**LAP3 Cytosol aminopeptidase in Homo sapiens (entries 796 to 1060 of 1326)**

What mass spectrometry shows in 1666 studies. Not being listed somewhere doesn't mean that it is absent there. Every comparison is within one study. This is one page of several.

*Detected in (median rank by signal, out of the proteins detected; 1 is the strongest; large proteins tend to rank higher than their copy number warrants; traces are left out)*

surgical drain fluid | #660 of 1700 (1 study)
pluripotent stem cell-derived neurons | #1000 of 4100 (1 study)
skeletal muscle fibers | #740 of 2200 (7 studies, 610 to 1100)
epidermis | #780 of 2300 (3 studies, 710 to 880)
A549-ACE2 cells (Homo sapiens with Severe acute respiratory syndrome coronavirus 2) | #1200 of 5700 (3 studies, 520 to 1500)
MKN cells | #780 of 2200 (1 study)
thrombus | #690 of 1800 (2 studies, 440 to 940)
adrenal medulla | #810 of 2400 (1 study)
occipital artery | #1100 of 4200 (1 study)
naive T cells | #1200 of 5400 (1 study)
neural retina | #470 of 810 (1 study)
stratum corneum | #990 of 3500 (1 study)
NCI-H2030 cells | #1300 of 5600 (2 studies, 1000 to 1500)
outer annulus fibrosus | #660 of 1500 (1 study)
PC-3 and PC-3M cells | #870 of 2600 (1 study)
A375R cells | #1300 of 5600 (1 study)
SUP-T1 cells | #880 of 2700 (2 studies, 570 to 1200)
blastocyst | #1300 of 5800 (1 study)
epiretinal membrane | #580 of 1200 (1 study)
cytotrophoblast progenitor cells | #920 of 2900 (1 study)
trophoblast stem cells | #1200 of 5200 (2 studies, 390 to 2100)
HEK293T cells (Homo sapiens with Human immunodeficiency virus 2) | #490 of 810 (1 study)
ACH-3P cells | #880 of 2600 (1 study)
Huh1 cells | #1300 of 5900 (2 studies, 1300 to 1400)
blood neutrophils | #1100 of 3900 (8 studies, middle half 910 to 1200)
conventional CD4+ T cells | #940 of 3000 (1 study)
temporal artery | #1100 of 4200 (1 study)
A549-ACE2 cells | #1300 of 5700 (3 studies, 530 to 1500)
COR-L24 cells | #1600 of 8500 (1 study)
cerebellar cortex | #670 of 1500 (1 study)
myotubes | #880 of 2500 (3 studies, 830 to 1100)
SCC61 cells | #1000 of 3300 (1 study)
iPSC-derived neural stem cells (Homo sapiens with Dengue virus) | #680 of 1500 (1 study)
amniotic fluid cells | #910 of 2700 (1 study)
HCC38 cells | #540 of 960 (1 study)
arterial media | #460 of 670 (1 study)
CD3+ T cells | #990 of 3100 (1 study)
HCT-15 cells | #1400 of 5900 (2 studies, 1200 to 1500)
HEK293T cells (Homo sapiens with Human immunodeficiency virus 1) | #500 of 800 (1 study)
amnion | #820 of 2100 (1 study)
right atrial appendage | #1100 of 3900 (1 study)
parietal cortex | #1100 of 3700 (1 study)
CuFi-5 cells | #1100 of 3700 (1 study)
RCC4 cells | #1500 of 6300 (1 study)
SK-HEP-1 cells | #1100 of 3600 (1 study)
telencephalic organoids | #1400 of 5900 (1 study)
amygdala | #770 of 1700 (1 study)
SiHa cells | #720 of 1400 (1 study)
entorhinal cortex | #1300 of 4800 (1 study)
neutrophils | #1000 of 2900 (5 studies, 470 to 1400)
iPSC-derived neural stem cells (Homo sapiens with Zika virus) | #750 of 1500 (1 study)
teratoma | #1100 of 3400 (1 study)
blood | #910 of 2200 (2 studies, 200 to 1600)
HEK293A cells | #1300 of 4400 (1 study)
alveolar type 2 epithelial cells | #1000 of 2600 (1 study)
SU-DIPGXIII cells | #1000 of 2600 (1 study)
A549-ACE2 cells (Homo sapiens with Severe acute respiratory syndrome-related coronavirus) | #1500 of 5700 (1 study)
iPSC-derived cortical neurons | #1500 of 5500 (2 studies, 1300 to 1700)
LPS141 cells | #1600 of 6600 (1 study)
seminal vesicle | #860 of 1800 (1 study)
VM-Cub-1 cells | #1000 of 2400 (1 study)
JSQ-3 cells | #1200 of 3300 (1 study)
SK-MEL-239 cells | #1400 of 4700 (1 study)
HBLAK cells | #1000 of 2400 (1 study)
aortic smooth muscle cells | #1500 of 5300 (1 study)
Purkinje cells | #1200 of 3400 (1 study)
occipital cortex | #1300 of 3800 (1 study)
prostate | #1100 of 2500 (3 studies, 510 to 1500)
urine | #970 of 2100 (2 studies, 890 to 1100)
PEER cells | #1200 of 3400 (1 study)
lens | #660 of 980 (1 study)
saliva | #730 of 1200 (1 study)
sputum | #1000 of 2200 (2 studies, 690 to 1300)
SK-BR-3 cells | #1600 of 5600 (3 studies, 1400 to 1800)
iPSC-derived cardioids | #1500 of 4600 (1 study)
MRC-5 cells (Homo sapiens with Simian adenovirus Y25 with Severe acute respiratory syndrome coronavirus 2) | #1700 of 5900 (1 study)
ovary | #1300 of 3600 (2 studies, 1100 to 1500)
iPSC-derived neural stem cells | #870 of 1500 (1 study)
C-33 A cells | #830 of 1400 (1 study)
adipose-derived stem cells | #1300 of 3100 (1 study)
H1975 cells | #1200 of 3000 (1 study)
iPSC-derived dopaminergic neurons | #2100 of 8800 (1 study)
double-positive cells | #1800 of 5800 (1 study)
HFE145 cells | #1200 of 2400 (1 study)
intervertebral disc | #900 of 1400 (1 study)
3D intestinal model (Homo sapiens with Entamoeba histolytica) | #860 of 1200 (1 study)
HMEC-1 cells | #1400 of 3300 (1 study)
SCC-25 cells | #1400 of 3300 (1 study)
BEAS-2B cells | #1300 of 2500 (3 studies, 480 to 1500)
drain fluid | #980 of 1500 (1 study)
NUGC-4 cells | #1200 of 2300 (1 study)
cortical neurons | #1200 of 2200 (1 study)
temporal lobe | #1600 of 3800 (1 study)
LNCaP-abl cells | #1100 of 1900 (1 study)
TIG-3 cells | #2200 of 6700 (1 study)
sensorimotor cortex | #1600 of 3200 (1 study)
neurons | #2100 of 5800 (1 study)
CHP-212 cells | #1300 of 1900 (1 study)
middle temporal gyrus | #1600 of 3200 (1 study)
intracellular in epithelial cells (Pseudomonas aeruginosa with Homo sapiens) | #1900 of 4200 (1 study)
frontal lobe | #1600 of 3000 (1 study)
451Lu cells | #2000 of 4000 (1 study)
RERF-LC-KJ cells | #1900 of 3300 (1 study)
low-grade serous ovarian cancer cells | #2000 of 3400 (1 study)
MKN45 cells | #1700 of 2400 (1 study)
ventricular zone | #1700 of 2600 (1 study)
temporal cortex | #2600 of 5300 (1 study)
A549 cells (Homo sapiens with Simian adenovirus Y25 with Severe acute respiratory syndrome coronavirus 2) | #3300 of 6400 (1 study)

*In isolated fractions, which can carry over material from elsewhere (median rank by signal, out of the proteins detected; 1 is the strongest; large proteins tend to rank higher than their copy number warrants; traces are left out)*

cingulate gyrus, sarkosyl-insoluble fraction | #16 of 1100 (1 study)
Brodmann area 39 cortex, sarkosyl-insoluble fraction | #26 of 1200 (1 study)
retina, RIPA buffer extract | #110 of 4600 (1 study)
SH-SY5Y cells, mitochondria | #97 of 3000 (1 study)
PC-3 cells, membranes | #120 of 4600 (1 study)
circulating angiogenic cells, culture medium | #61 of 1100 (1 study)
fibroblasts, cytosol (Homo sapiens with Murine respirovirus) | #150 of 5900 (1 study)
lung microvascular endothelial cells, culture medium | #35 of 300 (1 study)
Huh7 cells, cytoplasm | #160 of 5700 (1 study)
fibroblasts, cytosol | #180 of 6100 (1 study)
HCT116 cells, mitochondria | #77 of 1000 (1 study)
K562 cells, mitochondria | #140 of 3100 (1 study)
monocyte-derived macrophages, culture medium | #79 of 930 (1 study)
3D bone model, culture medium | #120 of 2300 (1 study)
seminal plasma, extracellular vesicles | #130 of 2200 (1 study)
angular gyrus, sarkosyl-insoluble fraction | #230 of 7500 (1 study)
LS1034 cells, culture medium | #200 of 5700 (1 study)
Expi293F cells, extracellular vesicles | #150 of 2900 (1 study)
colorectal cancer cell lines, culture medium | #200 of 4100 (1 study)
frontal cortex, sarkosyl-insoluble fraction | #85 of 720 (1 study)
Huh7 cells, culture medium | #120 of 1400 (1 study)
hippocampus, RIPA buffer extract | #220 of 4200 (1 study)
spinal cord, synaptoneurosomes | #270 of 5500 (1 study)
retina, lysis buffer extract | #250 of 4400 (1 study)
bronchoalveolar lavage fluid, depleted of abundant proteins | #160 of 1700 (1 study)
liver, mitochondria | #90 of 480 (1 study)
P493-6 cells, membranes | #230 of 2700 (1 study)
liver, S9 fraction | #130 of 850 (1 study)
DiFi cells, extracellular nanoparticles | #160 of 1300 (1 study)
SiHa cells, cytoplasm | #210 of 2200 (1 study)
kidney organoids, extracellular matrix | #280 of 3500 (1 study)
K562 cells, lysosomal insoluble fraction | #280 of 3600 (1 study)
HEK293T cells, mitochondria | #250 of 2800 (3 studies, 220 to 310)
K562 cells, mitochondria soluble fraction | #220 of 2200 (1 study)
pancreatic ductal adenocarcinoma cells, secretome | #270 of 3100 (1 study)
brain, sarkosyl-insoluble fraction | #240 of 2500 (1 study)
placenta, culture medium | #110 of 490 (1 study)
HPDE cells, culture medium | #220 of 2000 (1 study)
white matter, extracellular vesicles | #290 of 3500 (1 study)
HEK293 cells, mitochondria | #270 of 2900 (7 studies, 68 to 970)
hippocampus, lysis buffer extract | #330 of 4300 (1 study)
blood, depleted of abundant proteins | #140 of 710 (1 study)
lung, soluble fraction | #240 of 2300 (1 study)
K562 cells, NP-40-soluble fraction | #380 of 5400 (1 study)
U2OS cells, mitochondrial membranes | #310 of 3600 (1 study)
metastatic melanoma tissue, extracellular vesicles | #400 of 6000 (1 study)
lung cancer cell lines, culture medium | #340 of 4100 (1 study)
LNCaP cells, extracellular vesicles | #340 of 3800 (1 study)
virions (Human betaherpesvirus 5 with Homo sapiens) | #280 of 2800 (1 study)
cancer-associated fibroblasts, culture medium | #350 of 4100 (1 study)
U2OS cells, mitochondria | #250 of 2100 (1 study)
HEK293T cells, gel filtration complex fractions | #220 of 1500 (1 study)
MIA PaCa-2 cells, soluble fraction | #250 of 2000 (1 study)
liver, RIPA-soluble fraction | #270 of 2200 (1 study)
HD-MB03 cells, nucleus | #280 of 2200 (1 study)
CD4+ T cells, extracellular vesicles | #190 of 1000 (1 study)
retinal pigment epithelium, mitochondria-enriched fraction | #390 of 4100 (1 study)
pancreatic cancer cell lines, culture medium | #400 of 4100 (1 study)
HEK293F cells, cytoplasm | #470 of 5700 (1 study)
A549 cells, culture medium | #230 of 1400 (1 study)
endometrial stromal cells, culture medium | #160 of 620 (1 study)
mesenchymal stromal cells, extracellular vesicles | #300 of 2200 (1 study)
KM12L4a cells, culture medium | #340 of 2700 (1 study)
myotubes, culture medium | #330 of 2500 (1 study)
HAP1 cells, mitochondria | #340 of 2700 (1 study)
Jurkat cells, extracellular vesicles | #370 of 3100 (2 studies, 320 to 410)
vascular smooth muscle cells, extracellular vesicles | #410 of 3900 (1 study)
glioblastoma cells, culture medium | #330 of 2300 (2 studies, 320 to 330)
carotid atherosclerotic plaque, extracellular vesicles | #200 of 900 (1 study)
bronchial epithelial cells, mucus | #430 of 4000 (1 study)
HEK293 cells, soluble fraction | #450 of 4300 (1 study)
cerebral cortex, synaptoneurosomes | #510 of 5400 (1 study)
kidney machine perfusate, depleted of abundant proteins | #180 of 600 (1 study)
appendix, lysosome-enriched fraction | #330 of 2100 (1 study)
HBEC34-KT cells, culture medium | #510 of 5000 (1 study)
U2OS cells, mitochondria-enriched membranes | #460 of 3900 (1 study)
SW480 cells, culture medium | #530 of 5100 (1 study)
PLB-985 cells, extracellular vesicles | #290 of 1500 (1 study)
engineered vascular tissue, ECM-enriched extract (guanidine) | #660 of 7800 (1 study)
LAPC-4 cells, extracellular vesicles | #560 of 5600 (1 study)
HepG2 cells, culture medium | #250 of 1100 (1 study)
HCT116 cells, cytoplasm | #410 of 3000 (2 studies, 180 to 640)
breast fibroblasts, extracellular vesicles | #330 of 1900 (1 study)
breast adipose tissue, extracellular vesicles | #360 of 2300 (1 study)
fibroblasts, mitochondria | #370 of 2300 (1 study)
frontal cortex, aggregate-depleted supernatant | #300 of 1500 (1 study)
H1650 cells, culture medium | #210 of 730 (1 study)
U937 cells, culture medium | #360 of 2100 (1 study)
glomerulus, cellular fraction | #380 of 2300 (1 study)
iPSC-derived astrocytes, extracellular vesicles | #480 of 3600 (1 study)
HEK293F cells, microsomes | #470 of 3500 (1 study)
PLB-985 cells, extracellular vesicles (Homo sapiens with Aspergillus fumigatus) | #310 of 1500 (1 study)
engineered vascular tissue, soluble extract | #720 of 8100 (1 study)
adipocytes, culture medium | #320 of 1600 (1 study)
1411H cells, culture medium | #260 of 990 (1 study)
blood serum, depleted of abundant proteins | #280 of 1200 (1 study)
kidney tubulointerstitium, cellular fraction | #360 of 2000 (1 study)
nasal epithelial cells, mucus | #520 of 4000 (1 study)
HEK293 cells, cytosol | #490 of 3500 (1 study)
spinal microtissues, culture medium | #240 of 830 (1 study)
foreskin fibroblasts, cytoplasm | #640 of 5900 (1 study)
H1703 cells, culture medium | #280 of 1100 (1 study)
umbilical vein endothelial cells, mitochondria | #460 of 2900 (1 study)
skin, cellular extract | #330 of 1500 (1 study)
MCF-7 cells, extracellular vesicles | #380 of 2000 (2 studies, 320 to 450)
MDA-MB-231 cells, membranes | #560 of 4300 (1 study)
iPSC-derived astrocytes, extracellular vesicles (Homo sapiens with JC polyomavirus) | #520 of 3600 (1 study)
MEG-01 cells, secretome | #420 of 2300 (1 study)
K562 cells, lysosomes | #530 of 3700 (1 study)
HUVEC, culture medium | #480 of 3100 (1 study)
stomach, ultrafiltrate below 10 kDa | #360 of 1700 (1 study)
liver, microsomes | #540 of 3800 (1 study)
plasma cells, cell surface | #520 of 3500 (1 study)
liver, low-speed pellet | #520 of 3600 (1 study)
MDA-MB-231 cells, culture medium | #460 of 2700 (3 studies, 180 to 580)
kidney organoids, cellular fraction | #570 of 4100 (1 study)
pancreatic cancer cell lines, cell surface | #530 of 3600 (1 study)
primary NK cells, extracellular vesicles | #370 of 1700 (1 study)
SHEP21N cells, membranes | #510 of 3200 (1 study)
MDA-MB-231 cells, sheddome supernatant | #410 of 2100 (1 study)
MIHA cells, extracellular vesicles | #380 of 1800 (1 study)
RKO cells, culture medium | #430 of 2200 (1 study)
C-33 A cells, cytoplasm | #450 of 2300 (1 study)
keratinocytes, culture medium | #390 of 1600 (1 study)
HEK293 cells, culture medium | #340 of 1300 (1 study)
H2228 cells, culture medium | #350 of 1300 (1 study)
iPSC-derived cardiomyocytes, culture medium | #380 of 1500 (1 study)
A431 cells, culture medium | #320 of 1100 (1 study)
NCI-H358 tumoroids, extracellular matrix extract | #480 of 2500 (1 study)
Caco-2 cells, culture medium | #450 of 2000 (1 study)
MDA-MB-231 cells, cytosol | #660 of 4200 (1 study)
brain microvascular endothelial cells, culture medium | #430 of 1700 (1 study)
NCI-H358 cells in decellularized lung scaffold, extracellular matrix extract (Homo sapiens with Rattus norvegicus) | #570 of 3000 (1 study)
ascites, extracellular vesicles | #580 of 2900 (1 study)
OMM2.5 cells, extracellular vesicles | #430 of 1600 (1 study)
BLaER1 cells, chromatin | #770 of 4800 (1 study)
platelets, secretome | #490 of 1900 (1 study)
IMR-90 cells, soluble fraction | #940 of 7100 (1 study)
trophectoderm stem cells, extracellular vesicles | #540 of 2300 (1 study)
urine, extracellular vesicles | #500 of 1900 (2 studies, 210 to 790)
H1299 cells, nuclear inclusions | #660 of 3300 (1 study)
HEK293F cells, cytosol | #620 of 2900 (1 study)
MDA-MB-468 cells, culture medium | #580 of 2400 (1 study)
SUIT-2 cells, culture medium | #510 of 1900 (1 study)
HUVEC, extracellular matrix deposit | #490 of 1700 (1 study)
umbilical vein endothelial cells, mitochondria (Homo sapiens with Acinetobacter baumannii) | #600 of 2600 (1 study)
myeloma plasma cells, cell surface | #540 of 2000 (1 study)
BV-173 cells, cell surface | #600 of 2500 (1 study)
BEAS-2B cells, cytoplasm | #750 of 3800 (1 study)
COLO 205 cells, extracellular vesicles | #570 of 2100 (1 study)
HT-29 cells, extracellular vesicles | #600 of 2300 (1 study)
HEK293T cells, REEP5-positive ER membrane vesicles | #760 of 3700 (1 study)
iPSC-derived cortical neurons, insoluble fraction | #720 of 3200 (1 study)
trophectoderm stem cells, nanovesicles | #590 of 2100 (1 study)
KE-37 cells, centrosomes | #720 of 3000 (1 study)
apoptotic bodies, extracellular vesicles | #620 of 2200 (1 study)
KG-1a cells, SMA-resistant membranes | #680 of 2700 (1 study)